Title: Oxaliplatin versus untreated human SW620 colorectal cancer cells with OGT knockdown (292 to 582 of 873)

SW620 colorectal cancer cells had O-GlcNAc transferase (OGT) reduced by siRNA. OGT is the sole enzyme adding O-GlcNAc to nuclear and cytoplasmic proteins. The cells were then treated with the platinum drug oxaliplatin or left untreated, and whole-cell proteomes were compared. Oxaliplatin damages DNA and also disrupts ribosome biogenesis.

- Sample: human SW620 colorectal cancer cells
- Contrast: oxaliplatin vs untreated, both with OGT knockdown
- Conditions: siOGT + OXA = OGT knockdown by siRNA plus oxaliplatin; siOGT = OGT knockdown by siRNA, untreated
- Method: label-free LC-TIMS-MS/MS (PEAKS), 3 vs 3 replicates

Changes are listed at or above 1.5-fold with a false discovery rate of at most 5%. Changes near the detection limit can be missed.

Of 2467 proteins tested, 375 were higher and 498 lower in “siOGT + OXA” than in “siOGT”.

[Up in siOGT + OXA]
NUP54: 3.3x, 3/3 agree, q=0.001; PDHB: 3.3x, 3/3 agree, q=0.003; SUCLA2: 3.2x, 3/3 agree, q=0.007; ARID1A: 3.2x, 3/3 agree, q=0.004; CISD1: 3.1x, 3/3 agree, q=0.01; RCN1: 3.1x, 3/3 agree, q=0.0008; EMC1: 3.1x, 3/3 agree, q=0.02; PDHA1: 3.1x, 3/3 agree, q=0.005; GOLGA2: 3.1x, 3/3 agree, q=0.04; PSIP1: 3.1x, 3/3 agree, q=0.02; RPA2: 3.1x, 3/3 agree, q=0.04; CNPY3: 3.1x, 3/3 agree, q=0.04; MAGOHB: 3x, 3/3 agree, q=0.008; AUP1: 3x, 3/3 agree, q=0.03; TIMM50: 3x, 3/3 agree, q=0.01; ACAA2: 2.9x, 3/3 agree, q=0.002.
MFAP1: 2.9x, 3/3 agree, q=0.04; WDR82: 2.9x, 3/3 agree, q=0.02; OGDH: 2.9x, 3/3 agree, q=0.001; SCCPDH: 2.9x, 3/3 agree, q=0.04; CDC5L: 2.8x, 3/3 agree, q=0.009; ZC3H4: 2.8x, 3/3 agree, q=0.03; S100A10: 2.8x, 3/3 agree, q=0.002; HMOX2: 2.8x, 3/3 agree, q=0.003; TRA2A: 2.8x, 3/3 agree, q=0.003; COLGALT1: 2.8x, 3/3 agree, q=0.03; GATAD2A: 2.7x, 3/3 agree, q=0.02; ZNF384: 2.7x, 3/3 agree, q=0.02; NUP98: 2.7x, 3/3 agree, q=0.008; MRPL38: 2.7x, 3/3 agree, q=0.05; NUP62: 2.7x, 3/3 agree, q=0.03; FLOT1: 2.7x, 3/3 agree, q=0.004.
HMGB2: 2.7x, 3/3 agree, q=0.03; EXD2: 2.7x, 3/3 agree, q=0.03; SLC25A5: 2.7x, 3/3 agree, q=0.02; MRPL46: 2.7x, 3/3 agree, q=0.01; ESYT2: 2.7x, 3/3 agree, q=0.004; PRPF4: 2.7x, 3/3 agree, q=0.01; GGH: 2.7x, 3/3 agree, q=0.003; SLC2A3: 2.6x, 3/3 agree, q=0.04; NUP133: 2.6x, 3/3 agree, q=0.006; GAR1: 2.6x, 3/3 agree, q=0.01; NUP160: 2.6x, 3/3 agree, q=0.04; RBM22: 2.6x, 3/3 agree, q=0.006; SNRNP70: 2.6x, 3/3 agree, q=0.02; CCDC47: 2.6x, 3/3 agree, q=0.02; TIMM8A: 2.6x, 3/3 agree, q=0.006; DNAJC11: 2.6x, 3/3 agree, q=0.01.
GALNT7: 2.6x, 3/3 agree, q=0.02; XAB2: 2.5x, 3/3 agree, q=0.03; ERO1A: 2.5x, 3/3 agree, q=0.006; NUP85: 2.5x, 3/3 agree, q=0.02; ALDH3A2: 2.5x, 3/3 agree, q=0.01; SUCLG1: 2.5x, 3/3 agree, q=0.004; SRRM2: 2.5x, 3/3 agree, q=0.01; WTAP: 2.5x, 3/3 agree, q=0.02; NUP214: 2.5x, 3/3 agree, q=0.01; TP53BP1: 2.5x, 3/3 agree, q=0.03; TFAM: 2.5x, 3/3 agree, q=0.001; COA4: 2.5x, 3/3 agree, q=0.01; NDUFB5: 2.5x, 3/3 agree, q=0.04; BCLAF1: 2.5x, 3/3 agree, q=0.002; LYAR: 2.5x, 3/3 agree, q=0.03; TOMM40: 2.5x, 3/3 agree, q=0.007.
TOP2A: 2.4x, 3/3 agree, q=0.001; OXCT1: 2.4x, 3/3 agree, q=0.02; NDC1: 2.4x, 3/3 agree, q=0.008; RRP9: 2.4x, 3/3 agree, q=0.005; FAHD1: 2.4x, 3/3 agree, q=0.02; TCOF1: 2.4x, 3/3 agree, q=0.03; ECH1: 2.4x, 3/3 agree, q=0.005; SMARCC2: 2.4x, 3/3 agree, q=0.007; CAVIN2: 2.4x, 3/3 agree, q=0.02; AK3: 2.4x, 3/3 agree, q=0.01; MYOF: 2.3x, 3/3 agree, q=0.0007; TM9SF4: 2.3x, 3/3 agree, q=0.03; FKBP9: 2.3x, 3/3 agree, q=0.04; ACOX1: 2.3x, 3/3 agree, q=0.02; ARMC10: 2.3x, 3/3 agree, q=0.03; RBM25: 2.3x, 3/3 agree, q=0.004.
YAP1: 2.3x, 3/3 agree, q=0.04; DNAJB11: 2.3x, 3/3 agree, q=0.006; ADAR: 2.3x, 3/3 agree, q=0.01; SNRNP40: 2.3x, 3/3 agree, q=0.006; DLD: 2.3x, 3/3 agree, q=0.001; AURKB: 2.3x, 3/3 agree, q=0.03; SMARCE1: 2.3x, 3/3 agree, q=0.03; SAFB2: 2.3x, 3/3 agree, q=0.04; THOC3: 2.3x, 3/3 agree, q=0.03; KHDRBS1: 2.3x, 3/3 agree, q=0.003; SMPD4: 2.3x, 3/3 agree, q=0.03; ABCD3: 2.3x, 3/3 agree, q=0.005; PPP1R10: 2.3x, 3/3 agree, q=0.05; RCN2: 2.3x, 3/3 agree, q=0.03; HADH: 2.2x, 3/3 agree, q=0.01; SF3B4: 2.2x, 3/3 agree, q=0.008.
CYB5R3: 2.2x, 3/3 agree, q=0.006; SON: 2.2x, 3/3 agree, q=0.04; LMO7: 2.2x, 3/3 agree, q=0.003; P3H1: 2.2x, 3/3 agree, q=0.04; TERF2IP: 2.2x, 3/3 agree, q=0.03; MRPS31: 2.2x, 3/3 agree, q=0.01; PNN: 2.2x, 3/3 agree, q=0.03; C1QBP: 2.2x, 3/3 agree, q=0.009; BAZ1B: 2.2x, 3/3 agree, q=0.02; MAVS: 2.2x, 3/3 agree, q=0.02; DIABLO: 2.2x, 3/3 agree, q=0.03; SMCHD1: 2.2x, 3/3 agree, q=0.02; NIT2: 2.2x, 3/3 agree, q=0.04; SFXN1: 2.2x, 3/3 agree, q=0.01; PRCP: 2.2x, 3/3 agree, q=0.02; MRPS34: 2.2x, 3/3 agree, q=0.03.
POFUT1: 2.2x, 3/3 agree, q=0.02; SGPL1: 2.2x, 3/3 agree, q=0.007; SQOR: 2.2x, 3/3 agree, q=0.04; UQCRB: 2.2x, 3/3 agree, q=0.05; SART3: 2.2x, 3/3 agree, q=0.03; TRA2B: 2.2x, 3/3 agree, q=0.003; GATAD2B: 2.2x, 3/3 agree, q=0.02; ATP5PD: 2.2x, 3/3 agree, q=0.005; PRKCSH: 2.2x, 3/3 agree, q=0.04; KTN1: 2.2x, 3/3 agree, q=0.04; RDH11: 2.2x, 3/3 agree, q=0.02; CBX1: 2.2x, 3/3 agree, q=0.03; PLOD3: 2.2x, 3/3 agree, q=0.02; SRSF7: 2.2x, 3/3 agree, q=0.002; ACADVL: 2.1x, 3/3 agree, q=0.002; AIFM1: 2.1x, 3/3 agree, q=0.003.
TOP1: 2.1x, 3/3 agree, q=0.02; NUP35: 2.1x, 3/3 agree, q=0.01; GNB1: 2.1x, 3/3 agree, q=0.02; GLUD1: 2.1x, 3/3 agree, q=0.001; HNRNPA3: 2.1x, 3/3 agree, q=0.006; SRSF9: 2.1x, 3/3 agree, q=0.007; PPT1: 2.1x, 3/3 agree, q=0.007; HNRNPH3: 2.1x, 3/3 agree, q=0.006; RANBP2: 2.1x, 3/3 agree, q=0.005; PSAP: 2.1x, 3/3 agree, q=0.01; SPTBN1: 2.1x, 3/3 agree, q=0.006; ETFA: 2.1x, 3/3 agree, q=0.003; THRAP3: 2.1x, 3/3 agree, q=0.01; BCS1L: 2.1x, 3/3 agree, q=0.04; MRPL49: 2.1x, 3/3 agree, q=0.03; CSTF3: 2.1x, 3/3 agree, q=0.03.
THOC2: 2.1x, 3/3 agree, q=0.01.

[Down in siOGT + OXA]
COPS7A: 4.4x, 3/3 agree, q=0.03; UBA2: 4.4x, 3/3 agree, q=0.007; PRKACA: 4.3x, 2/2 agree, q=0.03; NXN: 4.3x, 3/3 agree, q=0.02; TPP2: 4.3x, 3/3 agree, q=0.04; NARS1: 4.2x, 3/3 agree, q=0.003; MMS19: 4.2x, 3/3 agree, q=0.02; RPS3: 4.2x, 3/3 agree, q=0.0005; TRMT61A: 4.2x, 2/2 agree, q=0.02; PLS3: 4.2x, 3/3 agree, q=0.03; MARK2: 4.1x, 3/3 agree, q=0.03; RPS27L: 4x, 3/3 agree, q=0.004; RPS24: 4x, 3/3 agree, q=0.0002; PPP6R3: 4x, 3/3 agree, q=0.03; COPS5: 4x, 3/3 agree, q=0.02; APEH: 4x, 3/3 agree, q=0.005; LPCAT1: 3.9x, 3/3 agree, q=0.005; PKP3: 3.9x, 3/3 agree, q=0.006; RPS9: 3.9x, 3/3 agree, q=0.003; RPS19: 3.9x, 3/3 agree, q=0.0007; CDK6: 3.8x, 3/3 agree, q=0.007; RPL18: 3.8x, 3/3 agree, q=0.0003; TRMT6: 3.8x, 3/3 agree, q=0.03; POLR1A: 3.8x, 3/3 agree, q=0.02; RPL7A: 3.8x, 3/3 agree, q=0.0003; RPL32: 3.7x, 3/3 agree, q=0.002.
CTPS1: 3.7x, 3/3 agree, q=0.01; DDT: 3.7x, 3/3 agree, q=0.04; LRPAP1: 3.7x, 2/2 agree, q=0.02; SRI: 3.7x, 3/3 agree, q=0.05; WARS1: 3.7x, 3/3 agree, q=0.005; SEPTIN9: 3.7x, 3/3 agree, q=0.008; DCUN1D5: 3.7x, 3/3 agree, q=0.02; KIF21A: 3.7x, 3/3 agree, q=0.01; RPL38: 3.6x, 3/3 agree, q=0.0005; AGL: 3.6x, 3/3 agree, q=0.007; CSRP2: 3.6x, 3/3 agree, q=0.008; RPS3A: 3.6x, 3/3 agree, q=0.0003; LARP1: 3.6x, 3/3 agree, q=0.006; KRR1: 3.6x, 2/2 agree, q=0.02; RPS6: 3.5x, 3/3 agree, q=0.0006; BTF3: 3.5x, 3/3 agree, q=0.0003; RPS11: 3.5x, 3/3 agree, q=0.0004; GCN1: 3.5x, 3/3 agree, q=0.0007; PPAN: 3.5x, 3/3 agree, q=0.03; COPE: 3.5x, 3/3 agree, q=0.03; RPS5: 3.5x, 3/3 agree, q=0.0005; PRPS2: 3.4x, 3/3 agree, q=0.006; RPL14: 3.4x, 3/3 agree, q=0.02; RPS4X: 3.4x, 3/3 agree, q=0.0007; RPS10: 3.4x, 3/3 agree, q=0.001; AATF: 3.4x, 3/3 agree, q=0.03.
RPS17: 3.4x, 3/3 agree, q=0.0003; RFC5: 3.4x, 3/3 agree, q=0.03; RPS2: 3.4x, 3/3 agree, q=0.0009; SRP72: 3.4x, 3/3 agree, q=0.009; SYK: 3.3x, 3/3 agree, q=0.02; VARS1: 3.3x, 3/3 agree, q=0.002; LASP1: 3.3x, 3/3 agree, q=0.02; PGM1: 3.3x, 3/3 agree, q=0.04; CSDE1: 3.3x, 3/3 agree, q=0.002; MEMO1: 3.3x, 3/3 agree, q=0.03; GNL3L: 3.3x, 2/2 agree, q=0.03; PSME3: 3.3x, 3/3 agree, q=0.01; CAPRIN1: 3.3x, 3/3 agree, q=0.02; BAG6: 3.1x, 3/3 agree, q=0.05; LSM1: 3.1x, 3/3 agree, q=0.04; MAT2A: 3.1x, 3/3 agree, q=0.002; RPL21: 3.1x, 3/3 agree, q=0.0003; NCAPG: 3.1x, 3/3 agree, q=0.02; DBNL: 3.1x, 3/3 agree, q=0.03; ABCF1: 3.1x, 3/3 agree, q=0.005; RPS14: 3.1x, 3/3 agree, q=0.004; LRRC47: 3.1x, 3/3 agree, q=0.009; RPL6: 3.1x, 3/3 agree, q=0.0005; CCDC86: 3x, 3/3 agree, q=0.04; RPSA: 3x, 3/3 agree, q=0.0003; FAM98A: 3x, 3/3 agree, q=0.04.
ADI1: 3x, 3/3 agree, q=0.05; TUBB3: 3x, 3/3 agree, q=0.02; COPS6: 3x, 3/3 agree, q=0.01; ANP32B: 3x, 3/3 agree, q=0.005; WDR12: 3x, 3/3 agree, q=0.007; TTLL12: 2.9x, 3/3 agree, q=0.003; PRIM1: 2.9x, 3/3 agree, q=0.009; RPL7: 2.9x, 3/3 agree, q=0.0005; SPINT2: 2.9x, 3/3 agree, q=0.009; AP1G1: 2.9x, 3/3 agree, q=0.03; DIAPH1: 2.9x, 3/3 agree, q=0.03; RHOA: 2.8x, 3/3 agree, q=0.03; FTO: 2.8x, 3/3 agree, q=0.03; NT5DC1: 2.8x, 3/3 agree, q=0.02; EIF4G1: 2.8x, 3/3 agree, q=0.004; NPEPPS: 2.8x, 3/3 agree, q=0.002; RPL19: 2.8x, 3/3 agree, q=0.009; ARCN1: 2.8x, 3/3 agree, q=0.006; PSMG1: 2.8x, 3/3 agree, q=0.004; RPS7: 2.8x, 3/3 agree, q=0.0005; EIF2AK2: 2.8x, 3/3 agree, q=0.02; SERBP1: 2.8x, 3/3 agree, q=0.007; DPP3: 2.8x, 3/3 agree, q=0.006; PEPD: 2.8x, 3/3 agree, q=0.006; HUWE1: 2.8x, 3/3 agree, q=0.002; PHPT1: 2.8x, 3/3 agree, q=0.04.
UMPS: 2.8x, 3/3 agree, q=0.02; RPL23: 2.8x, 3/3 agree, q=0.0005; RACK1: 2.7x, 3/3 agree, q=0.003; PPP6C: 2.7x, 3/3 agree, q=0.04; TMSB4X: 2.7x, 3/3 agree, q=0.0003; PSMB7: 2.7x, 3/3 agree, q=0.01; COPS2: 2.7x, 3/3 agree, q=0.02; RPL9: 2.6x, 3/3 agree, q=0.002; RPS15A: 2.6x, 3/3 agree, q=0.003; PAICS: 2.6x, 3/3 agree, q=0.0006; RPL30: 2.6x, 3/3 agree, q=0.002; RPS21: 2.6x, 3/3 agree, q=0.0007; RPL27: 2.6x, 3/3 agree, q=0.003; RPS20: 2.6x, 3/3 agree, q=0.002; RPL4: 2.6x, 3/3 agree, q=0.0003; DNAJB12: 2.6x, 3/3 agree, q=0.03; RPL5: 2.6x, 3/3 agree, q=0.004; AHSA1: 2.5x, 3/3 agree, q=0.004; DSTN: 2.5x, 3/3 agree, q=0.02; MCM5: 2.5x, 3/3 agree, q=0.009; CUL4A: 2.5x, 3/3 agree, q=0.02; EEF1D: 2.5x, 3/3 agree, q=0.002; COPS3: 2.5x, 3/3 agree, q=0.03; DDX19A: 2.5x, 3/3 agree, q=0.006; RPS25: 2.5x, 3/3 agree, q=0.02; NTMT1: 2.5x, 3/3 agree, q=0.02.
RPS12: 2.5x, 3/3 agree, q=0.0008; NCAPD2: 2.5x, 3/3 agree, q=0.006; LTA4H: 2.5x, 3/3 agree, q=0.01; APRT: 2.5x, 3/3 agree, q=0.003; NAT10: 2.4x, 3/3 agree, q=0.007; ELAC2: 2.4x, 3/3 agree, q=0.007; IDE: 2.4x, 3/3 agree, q=0.02; MRI1: 2.4x, 3/3 agree, q=0.01; RPL15: 2.4x, 3/3 agree, q=0.02; USP9X: 2.3x, 3/3 agree, q=0.04; SEPTIN7: 2.3x, 3/3 agree, q=0.03; DDX20: 2.3x, 3/3 agree, q=0.02; ACAT2: 2.3x, 3/3 agree, q=0.005; PRPSAP1: 2.3x, 3/3 agree, q=0.03; NAE1: 2.3x, 3/3 agree, q=0.02; ABCF2: 2.3x, 3/3 agree, q=0.02.